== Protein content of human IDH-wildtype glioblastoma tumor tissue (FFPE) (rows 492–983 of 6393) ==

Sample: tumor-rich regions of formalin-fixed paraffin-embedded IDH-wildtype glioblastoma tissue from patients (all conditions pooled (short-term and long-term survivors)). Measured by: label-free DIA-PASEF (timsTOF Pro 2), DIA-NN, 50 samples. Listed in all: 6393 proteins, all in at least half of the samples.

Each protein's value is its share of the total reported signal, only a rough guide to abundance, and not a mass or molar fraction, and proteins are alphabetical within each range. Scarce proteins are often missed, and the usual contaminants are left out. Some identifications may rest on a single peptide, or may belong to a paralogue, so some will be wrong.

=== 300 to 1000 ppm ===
4-aminobutyrate aminotransferase, mitochondrial (ABAT); 3-ketoacyl-CoA thiolase, peroxisomal (ACAA1); Adenylate kinase isoenzyme 1 (AK1); Adenylate kinase 4, mitochondrial (AK4); Aflatoxin B1 aldehyde reductase member 2 (AKR7A2); Delta-1-pyrroline-5-carboxylate dehydrogenase, mitochondrial (ALDH4A1); AP-2 complex subunit beta (AP2B1); DNA repair nuclease/redox regulator APEX1 (APEX1); Actin-related protein 2/3 complex subunit 1A (ARPC1A); Actin-related protein 2/3 complex subunit 2 (ARPC2); Actin-related protein 2/3 complex subunit 4 (ARPC4); Bifunctional purine biosynthesis protein ATIC (ATIC); Sodium/potassium-transporting ATPase subunit alpha-2 (ATP1A2); Plasma membrane calcium-transporting ATPase 4 (ATP2B4); ATP5F1; ATP5I; V-type proton ATPase 116 kDa subunit a 1 (ATP6V0A1); V-type proton ATPase subunit E 1 (ATP6V1E1); Bleomycin hydrolase (BLMH); C21orf33; C22orf28; Adenylyl cyclase-associated protein 1 (CAP1); Calpain-2 catalytic subunit (CAPN2); Calpain-5 (CAPN5); Calpain small subunit 1 (CAPNS1); Alternative protein CCDC111 (CCDC111); T-complex protein 1 subunit gamma (CCT3); T-complex protein 1 subunit eta (CCT7).
Cold-inducible RNA-binding protein (CIRBP); Chloride intracellular channel protein 4 (CLIC4); CAP-Gly domain-containing linker protein 2 (CLIP2); Collagen alpha-1(XVIII) chain (COL18A1); Coatomer subunit beta' (COPB2); Coronin-1C (CORO1C); Coactosin-like protein (COTL1); Cytochrome c oxidase subunit 4 isoform 1, mitochondrial (COX4I1); Probable serine carboxypeptidase CPVL (CPVL); Quinone oxidoreductase (CRYZ); NADH-cytochrome b5 reductase 1 (CYB5R1); Cytoplasmic FMR1-interacting protein 1 (CYFIP1); Drebrin (DBN1); ATP-dependent RNA helicase DDX1 (DDX1); Probable ATP-dependent RNA helicase DDX17 (DDX17); Dihydrolipoyllysine-residue acetyltransferase component of pyruvate dehydrogenase complex, mitochondrial (DLAT); Dihydrolipoyllysine-residue succinyltransferase component of 2-oxoglutarate dehydrogenase complex, mitochondrial (DLST); Dihydropyrimidinase-related protein 5 (DPYSL5); Thymidylate kinase (DTYMK); Eukaryotic translation initiation factor 2 subunit 1 (EIF2S1); Eukaryotic translation initiation factor 3 subunit A (EIF3A); Eukaryotic initiation factor 4A-III (EIF4A3); Band 4.1-like protein 2 (EPB41L2); Endoplasmic reticulum resident protein 29 (ERP29); S-formylglutathione hydrolase (ESD); Eukaryotic peptide chain release factor subunit 1 (ETF1); Electron transfer flavoprotein subunit alpha, mitochondrial (ETFA); Coagulation factor XIII A chain (F13A1).
Peptidyl-prolyl cis-trans isomerase FKBP10 (FKBP10); Far upstream element-binding protein 3 (FUBP3); Neuromodulin (GAP43); Glutamate dehydrogenase 1, mitochondrial (GLUD1); Guanine nucleotide-binding protein subunit alpha-11 (GNA11); Guanine nucleotide-binding protein subunit alpha-13 (GNA13); Aspartate aminotransferase, cytoplasmic (GOT1); Glutathione S-transferase kappa 1 (GSTK1); Glycogenin-1 (GYG1); H2AFY; Hydroxyacyl-coenzyme A dehydrogenase, mitochondrial (HADH); Huntingtin-interacting protein 1-related protein (HIP1R); Heterogeneous nuclear ribonucleoprotein A/B (HNRNPAB); Histidine-rich glycoprotein (HRG); Heat shock 70 kDa protein 4 (HSPA4); Inosine-5'-monophosphate dehydrogenase 2 (IMPDH2); Integrin beta-1 (ITGB1); Laminin subunit beta-2 (LAMB2); Lysosome-associated membrane glycoprotein 2 (LAMP2); Leucine-rich repeat-containing protein 47 (LRRC47); METTL7A; METTL7B; Major vault protein (MVP); NARS; Neurocan core protein (NCAN); NADH dehydrogenase [ubiquinone] 1 alpha subcomplex subunit 9, mitochondrial (NDUFA9); NADH-ubiquinone oxidoreductase 75 kDa subunit, mitochondrial (NDUFS1); Neurofilament medium polypeptide (NEFM).
Protein NipSnap homolog 1 (NIPSNAP1); Nicotinamide N-methyltransferase (NNMT); NAD(P) transhydrogenase, mitochondrial (NNT); Vesicle-fusing ATPase (NSF); Nuclear ubiquitous casein and cyclin-dependent kinase substrate 1 (NUCKS1); Nuclear pore complex protein Nup93 (NUP93); Alpha-1-acid glycoprotein 2 (ORM2); Ubiquitin thioesterase OTUB1 (OTUB1); Xaa-Pro dipeptidase (PEPD); Phosphopentomutase (PGM2); Membrane-associated progesterone receptor component 1 (PGRMC1); Plasminogen (PLG); Inorganic pyrophosphatase (PPA1); Lysosomal Pro-X carboxypeptidase (PRCP); Protein arginine N-methyltransferase 5 (PRMT5); Phosphoserine aminotransferase (PSAT1); Proteasome subunit alpha type-3 (PSMA3); Proteasome subunit alpha type-6 (PSMA6); Proteasome subunit beta type-4 (PSMB4); 26S proteasome regulatory subunit 8 (PSMC5); 26S proteasome non-ATPase regulatory subunit 2 (PSMD2); 26S proteasome non-ATPase regulatory subunit 6 (PSMD6); 26S proteasome non-ATPase regulatory subunit 8 (PSMD8); Proteasome activator complex subunit 1 (PSME1); Pentraxin-related protein PTX3 (PTX3); Transcriptional activator protein Pur-alpha (PURA); RNA-binding protein 3 (RBM3); Retinol-binding protein 1 (RBP1).
Reticulocalbin-1 (RCN1); Radixin (RDX); Regulator of microtubule dynamics protein 3 (RMDN3); Large ribosomal subunit protein uL13 (RPL13A); Large ribosomal subunit protein eL20 (RPL18A); Large ribosomal subunit protein eL22 (RPL22); Large ribosomal subunit protein uL14 (RPL23); Large ribosomal subunit protein eL24 (RPL24); Small ribosomal subunit protein uS14 (RPS29); Small ribosomal subunit protein eS8 (RPS8); Small ribosomal subunit protein uS2 (RPSA); RuvB-like 1 (RUVBL1); RuvB-like 2 (RUVBL2); Deoxynucleoside triphosphate triphosphohydrolase SAMHD1 (SAMHD1); Succinate dehydrogenase [ubiquinone] flavoprotein subunit, mitochondrial (SDHA); Methanethiol oxidase (SELENBP1); Antithrombin-III (SERPINC1); Splicing factor 1 (SF1); Sideroflexin-3 (SFXN3); Mitochondrial 2-oxoglutarate/malate carrier protein (SLC25A11); ADP/ATP translocase 1 (SLC25A4); Amino acid transporter heavy chain SLC3A2 (SLC3A2); SLC9A3R1; Small nuclear ribonucleoprotein G (SNRPG); Sorting nexin-3 (SNX3); Spectrin beta chain, erythrocytic (SPTB); Serine/arginine-rich splicing factor 7 (SRSF7); Stathmin (STMN1).
Synapsin-1 (SYN1); Transmembrane protein 205 (TMEM205); Thioredoxin-related transmembrane protein 1 (TMX1); TROVE2; Thioredoxin (TXN); Thioredoxin domain-containing protein 17 (TXNDC17); Thioredoxin-like protein 1 (TXNL1); Cytochrome b-c1 complex subunit 2, mitochondrial (UQCRC2); Vesicle-associated membrane protein-associated protein A (VAPA); Versican core protein (VCAN).

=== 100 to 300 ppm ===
2022-09-11; ATP-binding cassette sub-family D member 3 (ABCD3); Abl interactor 1 (ABI1); 3-ketoacyl-CoA thiolase, mitochondrial (ACAA2); Medium-chain specific acyl-CoA dehydrogenase, mitochondrial (ACADM); Very long-chain specific acyl-CoA dehydrogenase, mitochondrial (ACADVL); ATP-citrate synthase (ACLY); Cytosolic acyl coenzyme A thioester hydrolase (ACOT7); Gamma-adducin (ADD3); Alcohol dehydrogenase class-3 (ADH5); Adenosine kinase (ADK); N(4)-(beta-N-acetylglucosaminyl)-L-asparaginase (AGA); Alpha-2-HS-glycoprotein (AHSG); AH receptor-interacting protein (AIP); Adenylate kinase 2, mitochondrial (AK2).
Cytosolic 10-formyltetrahydrofolate dehydrogenase (ALDH1L1); Aldehyde dehydrogenase family 3 member A2 (ALDH3A2); Ankyrin-1 (ANK1); Annexin A4 (ANXA4); Annexin A7 (ANXA7); AP-2 complex subunit alpha-2 (AP2A2); Serum amyloid P-component (APCS); Acylamino-acid-releasing enzyme (APEH); Apoptosis inhibitor 5 (API5); APOA1BP; Apolipoprotein B-100 (APOB); ADP-ribosylation factor 5 (ARF5); ADP-ribosylation factor-like protein 3 (ARL3); Actin-related protein 2/3 complex subunit 5 (ARPC5); Acid ceramidase (ASAH1).
Sodium/potassium-transporting ATPase subunit alpha-3 (ATP1A3); Sarcoplasmic/endoplasmic reticulum calcium ATPase 2 (ATP2A2); ATP5C1; ATP5D; ATP5H; V-type proton ATPase subunit d 1 (ATP6V0D1); Brain acid soluble protein 1 (BASP1); Apoptosis regulator BAX (BAX); Gamma-butyrobetaine dioxygenase (BBOX1); Branched-chain-amino-acid aminotransferase, cytosolic (BCAT1); Complement C1q subcomponent subunit C (C1QC); C4b-binding protein alpha chain (C4BPA); Complement component C9 (C9); Cell adhesion molecule 4 (CADM4); Caldesmon (CALD1).
Calumenin (CALU); Calcium/calmodulin-dependent protein kinase type II subunit alpha (CAMK2A); Calpain-1 catalytic subunit (CAPN1); Calcyphosin (CAPS); Cofilin-2 (CFL2); CDGSH iron-sulfur domain-containing protein 2 (CISD2); Clathrin light chain A (CLTA); Protein canopy homolog 2 (CNPY2); Bifunctional coenzyme A synthase (COASY); Collagen alpha-1(IV) chain (COL4A1); Procollagen galactosyltransferase 1 (COLGALT1); Coronin-1B (CORO1B); Coronin-2B (CORO2B); Cytochrome c oxidase subunit 7A2, mitochondrial (COX7A2); Ceruloplasmin (CP).
Crk-like protein (CRKL); Exportin-2 (CSE1L); Tyrosine-protein kinase CSK (CSK); Chondroitin sulfate proteoglycan 4 (CSPG4); Cysteine and glycine-rich protein 2 (CSRP2); Cystatin-B (CSTB); Catenin alpha-2 (CTNNA2); Catenin beta-1 (CTNNB1); Catenin delta-1 (CTNND1); Dolichyl-diphosphooligosaccharide--protein glycosyltransferase subunit DAD1 (DAD1); Serine/threonine-protein kinase DCLK2 (DCLK2); Dynactin subunit 2 (DCTN2); Putative hydrolase DDAH2 (DDAH2); DNA damage-binding protein 1 (DDB1); Probable ATP-dependent RNA helicase DDX5 (DDX5).
Probable ATP-dependent RNA helicase DDX6 (DDX6); Deoxyribose-phosphate aldolase (DERA); Desmin (DES); DFNA5; Dehydrogenase/reductase SDR family member 7 (DHRS7); ATP-dependent RNA helicase DHX15 (DHX15); Dynamin-1 (DNM1); Dynamin-1-like protein (DNM1L); Dynamin-2 (DNM2); Dipeptidyl peptidase 3 (DPP3); Dipeptidyl peptidase 2 (DPP7); Cytoplasmic dynein 1 light intermediate chain 2 (DYNC1LI2); Delta(3,5)-Delta(2,4)-dienoyl-CoA isomerase, mitochondrial (ECH1); Enoyl-CoA delta isomerase 1, mitochondrial (ECI1); Eukaryotic translation initiation factor 4B (EIF4B).
Eukaryotic translation initiation factor 4 gamma 2 (EIF4G2); Eukaryotic translation initiation factor 5 (EIF5); Eukaryotic translation initiation factor 5A-1 (EIF5A); Neutrophil elastase (ELANE); ELAV-like protein 1 (ELAVL1); ER membrane protein complex subunit 1 (EMC1); Protein enabled homolog (ENAH); Band 4.1-like protein 3 (EPB41L3); EPRS; Endoplasmic reticulum aminopeptidase 1 (ERAP1); Endoplasmic reticulum resident protein 44 (ERP44); Steroid hormone receptor ERR2 (ESRRB); Persulfide dioxygenase ETHE1, mitochondrial (ETHE1); RNA-binding protein EWS (EWSR1); Prothrombin (F2).
Fatty acid-binding protein, heart (FABP3); Fatty acid-binding protein, brain (FABP7); Phenylalanine--tRNA ligase alpha subunit (FARSA); Four and a half LIM domains protein 1 (FHL1); Peptidyl-prolyl cis-trans isomerase FKBP1A (FKBP1A); Peptidyl-prolyl cis-trans isomerase FKBP2 (FKBP2); Peptidyl-prolyl cis-trans isomerase FKBP9 (FKBP9); Fructosamine-3-kinase (FN3K); Protein farnesyltransferase/geranylgeranyltransferase type-1 subunit alpha (FNTA); Far upstream element-binding protein 1 (FUBP1); RNA-binding protein FUS (FUS); Glucose-6-phosphate 1-dehydrogenase (G6PD); Galactokinase (GALK1); GARS; Trifunctional purine biosynthetic protein adenosine-3 (GART).
Glycine amidinotransferase, mitochondrial (GATM); Grancalcin (GCA); Golgi-associated plant pathogenesis-related protein 1 (GLIPR2); Lactoylglutathione lyase (GLO1); Glyoxalase domain-containing protein 4 (GLOD4); Glutaminase kidney isoform, mitochondrial (GLS); GPI-anchor transamidase component GPAA1 (GPAA1); Glycerol-3-phosphate dehydrogenase, mitochondrial (GPD2); Neuronal membrane glycoprotein M6-a (GPM6A); Phospholipid hydroperoxide glutathione peroxidase GPX4 (GPX4); Glutathione synthetase (GSS); Glutathione S-transferase Mu 3 (GSTM3); Haloacid dehalogenase-like hydrolase domain-containing protein 2 (HDHD2); 3-hydroxyisobutyryl-CoA hydrolase, mitochondrial (HIBCH); HIST2H2AB.
Signal peptide peptidase (HM13); Heterogeneous nuclear ribonucleoprotein A3 (HNRNPA3); Heterogeneous nuclear ribonucleoprotein H (HNRNPH1); Heterogeneous nuclear ribonucleoprotein H3 (HNRNPH3); Heterogeneous nuclear ribonucleoprotein L (HNRNPL); Very-long-chain 3-oxoacyl-CoA reductase (HSD17B12); Isocitrate dehydrogenase [NAD] subunit alpha, mitochondrial (IDH3A); Insulin-like growth factor-binding protein 7 (IGFBP7); Immunoglobulin lambda-like polypeptide 5 (IGLL5); Importin-7 (IPO7); IQ motif and SEC7 domain-containing protein 1 (IQSEC1); Integrin alpha-V (ITGAV); Inter-alpha-trypsin inhibitor heavy chain H1 (ITIH1); KARS; KH domain-containing, RNA-binding, signal transduction-associated protein 1 (KHDRBS1).
Kininogen-1 (KNG1); Laminin subunit beta-1 (LAMB1); Lysosome-associated membrane glycoprotein 1 (LAMP1); Ragulator complex protein LAMTOR1 (LAMTOR1); Ragulator complex protein LAMTOR3 (LAMTOR3); LARS; Plastin-2 (LCP1); Galectin-3-binding protein (LGALS3BP); Protein lin-7 homolog C (LIN7C); Lethal(2) giant larvae protein homolog 1 (LLGL1); Protein ERGIC-53 (LMAN1); Vesicular integral-membrane protein VIP36 (LMAN2); Lon protease homolog, mitochondrial (LONP1); Prolow-density lipoprotein receptor-related protein 1 (LRP1); Leucine-rich PPR motif-containing protein, mitochondrial (LRPPRC).
U6 snRNA-associated Sm-like protein LSm3 (LSM3); Lumican (LUM); Microtubule-associated protein 1A (MAP1A); Microtubule-associated protein 1 light chain 3 alpha (MAP1LC3A); Microtubule-associated protein 1S (MAP1S); Mitogen-activated protein kinase 3 (MAPK3); Microtubule-associated protein RP/EB family member 1 (MAPRE1); Myristoylated alanine-rich C-kinase substrate (MARCKS); MARS; S-adenosylmethionine synthase isoform type-2 (MAT2A); Cell surface glycoprotein MUC18 (MCAM); Malignant T-cell-amplified sequence 1 (MCTS1); NAD-dependent malic enzyme, mitochondrial (ME2); Macrophage migration inhibitory factor (MIF); Mitochondrial carrier homolog 2 (MTCH2).
Protein LYRIC (MTDH); Myotrophin (MTPN); Myeloid-associated differentiation marker (MYADM); NADKD1; Alpha-soluble NSF attachment protein (NAPA); NADH dehydrogenase [ubiquinone] 1 alpha subcomplex subunit 13 (NDUFA13); NADH dehydrogenase [ubiquinone] 1 beta subcomplex subunit 11, mitochondrial (NDUFB11); NADH dehydrogenase [ubiquinone] iron-sulfur protein 5 (NDUFS5); NADH dehydrogenase [ubiquinone] flavoprotein 1, mitochondrial (NDUFV1); Ubiquitin-like protein NEDD8 (NEDD8); Nidogen-1 (NID1); Deaminated glutathione amidase (NIT1); Nucleolar protein 56 (NOP56); Nucleophosmin (NPM1); Sterol-4-alpha-carboxylate 3-dehydrogenase, decarboxylating (NSDHL).
NSFL1 cofactor p47 (NSFL1C); N-terminal Xaa-Pro-Lys N-methyltransferase 1 (NTMT1); Nuclear transport factor 2 (NUTF2); Obg-like ATPase 1 (OLA1); Serine/threonine-protein kinase OSR1 (OXSR1); Proliferation-associated protein 2G4 (PA2G4); Protein-arginine deiminase type-2 (PADI2); Platelet-activating factor acetylhydrolase IB subunit beta (PAFAH1B1); Pyruvate carboxylase, mitochondrial (PC); Poly(rC)-binding protein 1 (PCBP1); Poly(rC)-binding protein 2 (PCBP2); Proliferating cell nuclear antigen (PCNA); 28 kDa heat- and acid-stable phosphoprotein (PDAP1); Programmed cell death protein 6 (PDCD6); Programmed cell death 6-interacting protein (PDCD6IP).
PDDC1; Pyruvate dehydrogenase E1 component subunit alpha, somatic form, mitochondrial (PDHA1); Pyruvate dehydrogenase E1 component subunit beta, mitochondrial (PDHB); PDZ and LIM domain protein 1 (PDLIM1); PDZ and LIM domain protein 5 (PDLIM5); Peflin (PEF1); ATP-dependent 6-phosphofructokinase, liver type (PFKL); ATP-dependent 6-phosphofructokinase, platelet type (PFKP); Phosphoglycerate mutase 1 (PGAM1); Phosphoacetylglucosamine mutase (PGM3); Peptidyl-prolyl cis-trans isomerase NIMA-interacting 1 (PIN1); 1-phosphatidylinositol 4,5-bisphosphate phosphodiesterase delta-1 (PLCD1); Proteolipid protein 2 (PLP2); Plastin-3 (PLS3); Phosphomevalonate kinase (PMVK).
Purine nucleoside phosphorylase (PNP); Pyridoxine-5'-phosphate oxidase (PNPO); NADPH--cytochrome P450 reductase (POR); Periostin (POSTN); Serine/threonine-protein phosphatase PP1-beta catalytic subunit (PPP1CB); Serine/threonine-protein phosphatase 2A 56 kDa regulatory subunit delta isoform (PPP2R5D); Protein phosphatase 3 catalytic subunit alpha (PPP3CA); Peroxiredoxin-4 (PRDX4); Prolargin (PRELP); Protein arginine N-methyltransferase 1 (PRMT1); Proteasome subunit alpha type-2 (PSMA2); Proteasome subunit alpha type-4 (PSMA4); Proteasome subunit alpha type-5 (PSMA5); Proteasome subunit alpha type-7 (PSMA7); Proteasome subunit beta type-1 (PSMB1).
Proteasome subunit beta type-3 (PSMB3); 26S proteasome regulatory subunit 7 (PSMC2); 26S proteasome regulatory subunit 6B (PSMC4); 26S proteasome regulatory subunit 10B (PSMC6); 26S proteasome non-ATPase regulatory subunit 13 (PSMD13); 26S proteasome non-ATPase regulatory subunit 5 (PSMD5); Proteasome activator complex subunit 2 (PSME2); Paraspeckle component 1 (PSPC1); Phosphoserine phosphatase (PSPH); Polypyrimidine tract-binding protein 2 (PTBP2); Parathymosin (PTMS); Receptor-type tyrosine-protein phosphatase zeta (PTPRZ1); Poly(U)-binding-splicing factor PUF60 (PUF60); Ras-related protein Rab-14 (RAB14); Ras-related protein Rab-18 (RAB18).
Ras-related protein Rab-35 (RAB35); Ras-related protein Rab-5A (RAB5A); UV excision repair protein RAD23 homolog A (RAD23A); UV excision repair protein RAD23 homolog B (RAD23B); RNA-binding protein Raly (RALY); Ran-specific GTPase-activating protein (RANBP1); RNA-binding protein 14 (RBM14); Retinol dehydrogenase 11 (RDH11); Large ribosomal subunit protein uL22 (RPL17); Large ribosomal subunit protein eL21 (RPL21); Large ribosomal subunit protein eL29 (RPL29); Large ribosomal subunit protein uL29 (RPL35); Large ribosomal subunit protein eL36 (RPL36); Small ribosomal subunit protein uS19 (RPS15); Small ribosomal subunit protein eS19 (RPS19).
Small ribosomal subunit protein uS12 (RPS23); Small ribosomal subunit protein uS7 (RPS5); Ras suppressor protein 1 (RSU1); Reticulon-1 (RTN1); Reticulon-3 (RTN3); Protein RUFY3 (RUFY3); Protein S100-A4 (S100A4); Small COPII coat GTPase SAR1A (SAR1A); Saccharopine dehydrogenase-like oxidoreductase (SCCPDH); SEC14-like protein 2 (SEC14L2); Plasma protease C1 inhibitor (SERPING1); Splicing factor 3B subunit 2 (SF3B2); Splicing factor 3B subunit 3 (SF3B3); Adapter SH3BGRL (SH3BGRL); SH3 domain-binding glutamic acid-rich-like protein 3 (SH3BGRL3).
Neutral amino acid transporter A (SLC1A4); Electrogenic aspartate/glutamate antiporter SLC25A12, mitochondrial (SLC25A12); Electrogenic aspartate/glutamate antiporter SLC25A13, mitochondrial (SLC25A13); Electrogenic sodium bicarbonate cotransporter 1 (SLC4A4); Synaptosomal-associated protein 25 (SNAP25); Small nuclear ribonucleoprotein Sm D2 (SNRPD2); Alpha-1-syntrophin (SNTA1); Sorbitol dehydrogenase (SORD); SPARC-like protein 1 (SPARCL1); Cytospin-A (SPECC1L); Signal recognition particle subunit SRP68 (SRP68); Signal recognition particle 9 kDa protein (SRP9); Serine/arginine repetitive matrix protein 2 (SRRM2); Serine/arginine-rich splicing factor 9 (SRSF9); Translocon-associated protein subunit delta (SSR4).
Signal transducer and activator of transcription 1-alpha/beta (STAT1); Syntaxin-1B (STX1B); Syntaxin-7 (STX7); Synemin (SYNM); Synaptophysin-like protein 1 (SYPL1); Very-long-chain enoyl-CoA reductase (TECR); Protein TFG (TFG); Transferrin receptor protein 1 (TFRC); Protein-glutamine gamma-glutamyltransferase 2 (TGM2); Thrombospondin-1 (THBS1); Transmembrane protein 43 (TMEM43); Thymosin beta-4 (TMSB4X); Toll-interacting protein (TOLLIP); Tumor protein D54 (TPD52L2); Tropomyosin alpha-1 chain (TPM1).
Transformer-2 protein homolog beta (TRA2B); Twinfilin-1 (TWF1); Thymidine phosphorylase (TYMP); Splicing factor U2AF 65 kDa subunit (U2AF2); Ubiquitin-associated protein 2-like (UBAP2L); SUMO-conjugating enzyme UBC9 (UBE2I); NEDD8-conjugating enzyme Ubc12 (UBE2M); Ubiquitin-conjugating enzyme E2 N (UBE2N); Ubiquitin-conjugating enzyme E2Q-like protein 1 (UBE2QL1); UFD1L; Ubiquitin-fold modifier 1 (UFM1); UTP--glucose-1-phosphate uridylyltransferase (UGP2); Cytochrome b-c1 complex subunit 8 (UQCRQ); Ubiquitin carboxyl-terminal hydrolase 14 (USP14); Vesicle-associated membrane protein-associated protein B/C (VAPB).
Vacuolar ATPase assembly integral membrane protein VMA21 (VMA21); Vacuolar protein sorting-associated protein 26B (VPS26B); Visinin-like protein 1 (VSNL1); Vacuolar protein sorting-associated protein VTA1 homolog (VTA1); von Willebrand factor A domain-containing protein 5A (VWA5A); WARS; Methylosome protein WDR77 (WDR77); Y-box-binding protein 1 (YBX1); Synaptobrevin homolog YKT6 (YKT6); 14-3-3 protein beta/alpha (YWHAB); 14-3-3 protein theta (YWHAQ); Zinc finger CCCH-type antiviral protein 1 (ZC3HAV1).